== FOXK1 (Forkhead box protein K1), Homo sapiens (entries 1 to 273 of 819) ==

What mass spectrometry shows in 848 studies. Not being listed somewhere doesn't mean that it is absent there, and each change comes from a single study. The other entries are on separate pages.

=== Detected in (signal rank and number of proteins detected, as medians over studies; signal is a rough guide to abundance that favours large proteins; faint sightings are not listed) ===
  MD55A3 cells | #190 of 7700 (1 study)
  iPSC-derived retinal pigment epithelium | #700 of 7600 (1 study)
  Merkel cell carcinoma xenograft tumor (Homo sapiens with Mus musculus) | #920 of 11000 (1 study)
  AML blasts | #700 of 5000 (1 study)
  D283 Med cells | #1200 of 9600 (1 study)
  RKO cells | #980 of 5900 (7 studies, 630 to 2900)
  CD34+ bone marrow cells | #860 of 4100 (1 study)
  GSC456 glioblastoma stem cells | #1200 of 7000 (1 study)
  tumor | #1100 of 6200 (1 study)
  melanoma | #1300 of 7300 (3 studies, 790 to 2000)
  KYSE-270 cells | #1400 of 8300 (1 study)
  SCaBER cells | #1100 of 5400 (1 study)
  VL-17A cells | #1200 of 6100 (1 study)
  pancreatic neuroendocrine neoplasm | #1300 of 7000 (1 study)
  LP-1 cells | #1400 of 8100 (1 study)
  HEK293T cells (Homo sapiens with Human immunodeficiency virus 1) | #450 of 800 (1 study)
  KM12L4a cells | #1200 of 5600 (1 study)
  ventricular zone | #850 of 2600 (1 study)
  B cells | #1200 of 4900 (2 studies, 950 to 1400)
  JJN-3 cells | #1600 of 8400 (1 study)
  A431 cells | #1500 of 7900 (3 studies, 740 to 2900)
  NCI-H660 cells | #1700 of 9500 (1 study)
  BLM cells | #1500 of 7700 (1 study)
  KCNR cells | #1600 of 8700 (1 study)
  KM12SM cells | #1500 of 6700 (1 study)
  exocrine pancreas parenchyma | #1400 of 5900 (1 study)
  DAOY cells | #1400 of 5900 (2 studies, 1100 to 1700)
  low-grade serous ovarian carcinoma cell lines | #1400 of 5500 (1 study)
  KM12C cells | #1500 of 6800 (1 study)
  HD-MB03 cells | #1200 of 4300 (2 studies, 1000 to 1500)
  HK-2 cells (Homo sapiens with Severe acute respiratory syndrome coronavirus 2) | #1200 of 4300 (1 study)
  MEL202 R625G-DEG cells | #1700 of 7900 (1 study)
  AMO-1 cells | #1200 of 3900 (2 studies, 1100 to 1300)
  Mast97 cells | #1800 of 8700 (1 study)
  EBC-1 cells | #1400 of 5000 (2 studies, 1100 to 1600)
  U2OS cells | #1500 of 6400 (15 studies, middle half 1200 to 1700)
  MAST109 cells | #1800 of 8700 (1 study)
  naive T cells | #1400 of 5400 (1 study)
  HMy2.C1R cells | #1700 of 7700 (1 study)
  cancer cell lines | #1600 of 6900 (2 studies, 1100 to 2200)
  HL-60 cells | #1500 of 5700 (3 studies, 1500 to 2100)
  colorectal tumor | #1800 of 8000 (2 studies, 1100 to 2500)
  JeKo-1 cells | #1500 of 5500 (1 study)
  HEK293T cells (Homo sapiens with Human immunodeficiency virus 2) | #600 of 890 (1 study)
  H460 cells | #1400 of 4800 (2 studies)
  CD4+ T cells | #1800 of 7700 (3 studies, 1700 to 2300)
  ovarian clear cell carcinoma cells | #1600 of 6100 (1 study)
  PSN1 cells | #1900 of 8900 (1 study)
  esophagus | #1400 of 4600 (2 studies, 630 to 2100)
  HT-29 cells | #1800 of 7500 (5 studies, 920 to 2900)
  OE33 cells | #1400 of 4600 (2 studies)
  prostate cancer cells | #1900 of 8400 (2 studies, 1700 to 2200)
  SW1463 cells | #1900 of 8600 (1 study)
  tumor-associated macrophages | #1400 of 4700 (2 studies, 590 to 2300)
  H4 cells | #1500 of 5100 (1 study)
  H1975 cells | #1200 of 3000 (1 study)
  medulloblastoma tumor | #1900 of 8300 (1 study)
  A2780 cells | #1700 of 6100 (4 studies, 1300 to 2400)
  cervical squamous cell carcinoma cells | #1700 of 6300 (1 study)
  T-ALL cells | #1900 of 7500 (1 study)
  iPSC-derived astrocytes (Homo sapiens with JC polyomavirus) | #1900 of 7600 (1 study)
  SNU-C5 cells (Homo sapiens with Escherichia coli) | #2100 of 9100 (1 study)
  H441 cells | #1900 of 7600 (3 studies)
  foreskin fibroblasts | #1900 of 7200 (1 study)
  H1299 cells | #1900 of 7300 (3 studies, 1400 to 2200)
  embryoid bodies | #1900 of 7200 (1 study)
  LPS141 cells | #1800 of 6600 (1 study)
  SNU-C5 cells | #2000 of 8000 (1 study)
  ABC-1 cells | #1300 of 3300 (1 study)
  LNCaP AI cells | #1800 of 6700 (1 study)
  NALM-6 cells | #2000 of 8100 (1 study)
  QBI-293 cells | #1800 of 7000 (1 study)
  skin tumor | #1800 of 6500 (1 study)
  urothelial cells | #1900 of 7500 (1 study)
  ES-2 cells | #1600 of 4800 (1 study)
  H1944 cells | #1200 of 2700 (1 study)
  LS180 cells | #2400 of 11000 (1 study)
  NCI-H1568 cells | #1900 of 7200 (1 study)
  BE(2)-C cells | #1700 of 5400 (2 studies, 1400 to 2000)
  SaOS-2 cells | #1700 of 5400 (2 studies, 630 to 2700)
  LS1034 cells | #2000 of 7900 (1 study)
  urothelial cells (Homo sapiens with BK polyomavirus) | #2000 of 7500 (1 study)
  dermal microvascular endothelial cells | #1900 of 6700 (2 studies, 1200 to 2600)
  SW620 cells | #1900 of 6700 (4 studies, 1500 to 2300)
  EA.hy926 cells | #2000 of 7900 (2 studies, 1800 to 2300)
  iPSC-derived neuronal cells | #2000 of 7600 (1 study)
  MIA PaCa-2 cells | #1700 of 5600 (10 studies, middle half 1600 to 2100)
  THP-1 cells | #1700 of 5500 (14 studies, middle half 1600 to 1900)
  CD34+ hematopoietic stem/progenitor cells | #2000 of 7000 (1 study)
  VCaP cells | #1900 of 6300 (2 studies, 1600 to 2100)
  breast | #1800 of 5900 (1 study)
  astrocytes (Homo sapiens with Human immunodeficiency virus 1 with Severe acute respiratory syndrome coronavirus 2) | #1800 of 5600 (1 study)
  lung adenocarcinoma cells | #2000 of 7100 (2 studies, 1600 to 2400)
  choroid plexus organoids | #1900 of 6300 (1 study)
  LGG275 astrocytoma cells | #1700 of 5300 (1 study)
  SH-SY5Y cells | #2100 of 7500 (12 studies, middle half 2000 to 2100)
  lymphoma cell lines | #2300 of 9100 (1 study)
  MEG-01 cells | #2000 of 7300 (2 studies, 1700 to 2400)
  iPSC-derived neural cells | #2200 of 8300 (1 study)
  HCT-15 cells | #1800 of 5900 (2 studies, 1000 to 2700)
  OMM2.3 cells | #1400 of 3300 (1 study)
  SK-N-BE(2) cells | #1900 of 6600 (2 studies, 1600 to 2300)
  NCI-H292 cells | #1900 of 6000 (1 study)
  DKFZ-BT40 cells | #1800 of 5600 (1 study)
  RD cells | #2100 of 7700 (2 studies, 1800 to 2500)
  pancreatic cancer cells | #1900 of 6300 (3 studies, 1400 to 3200)
  cultured cancer cells | #2200 of 8300 (1 study)
  A549 cells | #2000 of 6900 (21 studies, middle half 1700 to 2400)
  1BR3-hTERT cells | #2100 of 7400 (1 study)
  SCC61 cells | #1400 of 3300 (1 study)
  IGROV1 cells | #1800 of 5200 (1 study)
  OV81.2 cells | #2100 of 7200 (1 study)
  OCI-AML2 cells | #1800 of 5200 (2 studies, 1600 to 2000)
  liver sinusoidal endothelial cells | #2100 of 6800 (1 study)
  tumor pericytes | #1900 of 5600 (1 study)
  lung tumor | #2100 of 6800 (2 studies, 940 to 3200)
  MCF7 and T47D cells | #2200 of 7400 (1 study)
  renal proximal tubular epithelial cells | #2200 of 7500 (1 study)
  brain organoids (Homo sapiens with Oropouche virus) | #1800 of 5200 (1 study)
  OECM-1 cells | #2100 of 6700 (1 study)
  1321N1 cells | #2600 of 11000 (1 study)
  TT cells | #2300 of 8100 (1 study)
  SK-MEL-147 cells | #2300 of 8000 (1 study)
  A-498 cells | #1900 of 5300 (2 studies, 1500 to 2200)
  NCI-H1975 cells | #1900 of 5500 (2 studies, 1700 to 2000)
  Huh7 cells (Homo sapiens with MERS coronavirus) | #2100 of 6900 (1 study)
  memory T cells | #1900 of 5500 (1 study)
  kidney tubular epithelial cells | #2500 of 9200 (1 study)
  SU.86.86 cells | #2300 of 7900 (1 study)
  keratinocytes | #1700 of 4200 (3 studies, 980 to 3300)
  MelJuSo cells | #2100 of 6700 (1 study)
  OVCAR-8 cells | #2100 of 6300 (2 studies, 1500 to 2600)
  BT-549 cells | #2000 of 5900 (4 studies, 1800 to 2600)
  OPM-2 cells | #2300 of 8100 (1 study)
  HT-1080 cells | #2100 of 6600 (4 studies, 1300 to 2800)
  astrocytes (Homo sapiens with Severe acute respiratory syndrome coronavirus 2) | #1900 of 5600 (1 study)
  telencephalic organoids | #2000 of 5900 (1 study)
  cortical organoids | #1800 of 4900 (4 studies, 1700 to 2400)
  SCC-25 cells | #1500 of 3300 (1 study)
  Calu-3 cells | #2300 of 7400 (2 studies, 2000 to 2600)
  mammary epithelial and breast cancer cell lines | #1700 of 4300 (1 study)
  HEL cells | #2000 of 5500 (1 study)
  OMM2.5 cells | #1500 of 3400 (1 study)
  gastric cancer cell lines | #2300 of 7500 (1 study)
  diffuse intrinsic pontine glioma cells | #1400 of 2600 (1 study)
  bone marrow plasma cells | #1900 of 4900 (2 studies, 1700 to 2100)
  SQ20B cells | #1500 of 3200 (1 study)
  valve interstitial cells | #2300 of 7600 (1 study)
  cortical plate | #1400 of 2600 (1 study)
  SW480 cells | #2200 of 6900 (7 studies, 1200 to 3000)
  KM12 cells | #2000 of 5500 (2 studies, 1500 to 2400)
  A431/CCKBR cells | #1600 of 3500 (1 study)
  Jurkat cells | #2200 of 6700 (12 studies, middle half 2100 to 2700)
  H1792 cells | #1400 of 2900 (1 study)
  RH36 cells | #1800 of 4300 (1 study)
  cancer-associated fibroblasts | #2200 of 6700 (2 studies, 1500 to 3000)
  midbrain organoids | #2100 of 6300 (1 study)
  PL-21 cells | #2100 of 5700 (1 study)
  renal proximal tubular epithelial cells (Homo sapiens with BK polyomavirus) | #2400 of 7500 (1 study)
  HEK293T cells | #2000 of 5600 (37 studies, middle half 1800 to 2400)
  OCI-AML3 cells | #2000 of 5200 (2 studies, 1900 to 2100)
  skeletal muscle fibers | #1600 of 3200 (1 study)
  colorectal cancer organoids | #2200 of 6200 (3 studies, 1900 to 2300)
  aortic smooth muscle cells | #2000 of 5300 (1 study)
  WM239A cells | #2300 of 7200 (1 study)
  Ewing sarcoma xenograft tumors (Homo sapiens with Mus musculus) | #2100 of 5600 (1 study)
  HEK293T cells (Homo sapiens with Severe acute respiratory syndrome coronavirus 2) | #2000 of 5200 (1 study)
  HPAF-II cells | #1900 of 4900 (1 study)
  breast tumor | #1900 of 4700 (4 studies, 1800 to 2100)
  A549 cells (Homo sapiens with Severe acute respiratory syndrome coronavirus 2) | #2100 of 5500 (2 studies)
  KG-1a cells | #2100 of 6000 (1 study)
  Calu-3 cells (Homo sapiens with Severe acute respiratory syndrome coronavirus 2) | #2400 of 7400 (4 studies, 1800 to 3600)
  A549-hACE2 cells | #2300 of 6700 (1 study)
  A549-hACE2 cells (Homo sapiens with Severe acute respiratory syndrome coronavirus 2) | #2300 of 6700 (1 study)
  COR-L24 cells | #2600 of 8500 (1 study)
  SKM-1 cells | #2200 of 6000 (1 study)
  neural progenitor cells | #2400 of 7300 (3 studies, 2200 to 3300)
  SUM159PT cells | #2200 of 6000 (4 studies, 1200 to 2200)
  DKFZ-BT66 cells | #2100 of 5700 (1 study)
  epidermis | #1400 of 2600 (1 study)
  differentiated neural progenitor cells | #2200 of 5900 (1 study)
  PANC-1 and stellate cell co-culture | #1300 of 2000 (1 study)
  Caco-2 cells (Homo sapiens with Severe acute respiratory syndrome coronavirus 2) | #2000 of 5100 (4 studies, 1400 to 2200)
  pericytes (Homo sapiens with Severe acute respiratory syndrome coronavirus 2) | #2300 of 6500 (1 study)
  Panc-1 cells | #2300 of 6200 (6 studies, 1400 to 3800)
  colon organoids | #2500 of 7500 (1 study)
  pericytes (Homo sapiens with Human immunodeficiency virus 1 with Severe acute respiratory syndrome coronavirus 2) | #2300 of 6500 (1 study)
  iPSC-derived cardiac cells | #2400 of 6800 (1 study)
  NB1 cells | #2600 of 8300 (2 studies, 2300 to 3000)
  HCCLM3 cells | #2200 of 5800 (1 study)
  JSQ-3 cells | #1600 of 3300 (1 study)
  iPSC-derived midbrain progenitor cells | #2400 of 6700 (1 study)
  HSMM-C3 cells | #1800 of 4100 (1 study)
  THP-1 cells (Homo sapiens with Semliki Forest virus) | #2000 of 4900 (1 study)
  LNCaP cells | #2300 of 6300 (5 studies, 1600 to 2800)
  breast cell lines | #1400 of 2300 (1 study)
  astrocytes | #2200 of 5600 (1 study)
  MDA-MB-231 cells | #2100 of 5400 (24 studies, middle half 1600 to 2400)
  HCT116 cells | #2200 of 5900 (26 studies, middle half 1600 to 2600)
  MNT-1 cells | #2200 of 5800 (2 studies, 1600 to 2900)
  Ishikawa cells | #2400 of 6800 (1 study)
  22Rv1 cells | #2100 of 5100 (8 studies, middle half 1700 to 2300)
  IMR-90 cells | #2500 of 7500 (1 study)
  K562 cells | #2300 of 6200 (20 studies, middle half 1800 to 2800)
  THP-1 macrophages (Homo sapiens with Vaccinia virus) | #2500 of 7200 (1 study)
  dermal fibroblasts | #2300 of 5900 (5 studies, 590 to 3900)
  osteosarcoma cells | #2500 of 7100 (1 study)
  Hep3B2.1-7 cells | #2400 of 6600 (1 study)
  giant cell tumor of bone cells | #2500 of 7000 (1 study)
  HEK293 cells | #2400 of 6800 (35 studies, middle half 2100 to 3200)
  medulloblastoma | #2600 of 7700 (2 studies, 1900 to 3300)
  ME-1 cells | #2300 of 5800 (1 study)
  glioblastoma stem cells | #1700 of 3400 (1 study)
  mobilized peripheral blood CD34+ cells | #2700 of 8300 (1 study)
  OVSAHO cells | #2100 of 5000 (1 study)
  glioma stem cells | #2800 of 8500 (2 studies, 1700 to 3800)
  Hs 578T cells | #2200 of 5600 (2 studies, 1700 to 2800)
  ML-2 cells | #2300 of 5800 (1 study)
  SNU-423 cells | #2400 of 6600 (1 study)
  A549 cells (Homo sapiens with Influenza A virus) | #2500 of 7100 (4 studies, 2100 to 3500)
  Flp-In T-REx 293 cells | #2700 of 8300 (1 study)
  vertebra bone marrow | #2200 of 5400 (1 study)
  pancreatic stroma | #2200 of 5300 (1 study)
  NB4 cells | #2100 of 4900 (2 studies, 1800 to 2400)
  MCF-7 cells | #2400 of 6400 (20 studies, middle half 1900 to 2700)
  colon | #2100 of 4800 (3 studies, 1600 to 3500)
  HAP1 cells | #2500 of 7100 (9 studies, middle half 1800 to 2700)
  MOLM-13 cells | #2600 of 7600 (2 studies, 2400 to 2900)
  GP2d cells | #2400 of 6200 (1 study)
  SK-MEL-28 cells | #3200 of 11000 (1 study)
  N/TERT-1 keratinocytes | #2500 of 6900 (1 study)
  hESC-derived organoids | #2600 of 7200 (1 study)
  SIG-M5 cells | #2300 of 5800 (1 study)
  pericytes | #2500 of 6500 (1 study)
  KG-1 cells | #2400 of 6000 (1 study)
  MCF10A cells | #2600 of 7300 (4 studies, 1600 to 3100)
  PLB-985 cells | #2300 of 5900 (1 study)
  bladder cancer cell lines | #2100 of 4900 (1 study)
  SCC13 cells | #2000 of 4400 (1 study)
  cerebral organoids | #2500 of 6500 (6 studies, 1100 to 3400)
  KBM-7 cells | #2700 of 7500 (1 study)
  cardiac organoids | #2500 of 6600 (1 study)
  MM6 cells | #2400 of 5900 (1 study)
  BxPC-3 cells | #1800 of 3400 (2 studies, 1700 to 1900)
  MV4-11 cells | #2500 of 6300 (6 studies, 1700 to 3100)
  brain microvascular endothelial cells | #2100 of 4900 (5 studies, 2000 to 2400)
  KMS-34 cells | #2100 of 4700 (1 study)
  BT-20 cells | #2800 of 8100 (1 study)
  glioblastoma cells | #2500 of 6400 (5 studies, 2200 to 4900)
  OV231 cells | #2600 of 7200 (1 study)
  brain endothelial cells | #2900 of 8500 (1 study)
  pancreas | #2500 of 6300 (2 studies, 2300 to 2700)
  RPTEC/TERT1 cells | #2000 of 4000 (1 study)
  Capan-2 cells | #2200 of 4900 (1 study)
  conventional CD4+ T cells | #1700 of 3000 (1 study)
  U937 cells | #2300 of 5400 (6 studies, 1300 to 2600)
  OCI-AML5 cells | #2400 of 5900 (1 study)
  aortic endothelial cells | #2900 of 8600 (1 study)
  PEO1 cells | #2500 of 6300 (1 study)
  RCC4 cells | #2500 of 6300 (1 study)
  pancreatic cancer cell lines | #1900 of 3500 (1 study)
  SD-1 cells | #2400 of 5700 (1 study)
  MRC-5 cells (Homo sapiens with Simian adenovirus Y25 with Severe acute respiratory syndrome coronavirus 2) | #2400 of 5900 (1 study)
  T47D cells | #2300 of 5300 (4 studies, 2200 to 2600)
  articular chondrocytes | #2700 of 7200 (1 study)
  SK-N-BE(2) cells (Homo sapiens with Human alphaherpesvirus 3) | #2400 of 5600 (1 study)
  Burkitt lymphoma tumor | #2200 of 4900 (1 study)
  regulatory T cells | #1800 of 3100 (1 study)
  Kasumi-1 cells | #2100 of 4500 (3 studies, 2000 to 2300)
  A549 cells (Homo sapiens with Simian adenovirus Y25 with Severe acute respiratory syndrome coronavirus 2) | #2500 of 6400 (1 study)
  T cells | #2300 of 5100 (3 studies, 2100 to 3300)
  iPSC-derived podocytes | #1800 of 3400 (1 study)
  NLF cells | #1900 of 3600 (1 study)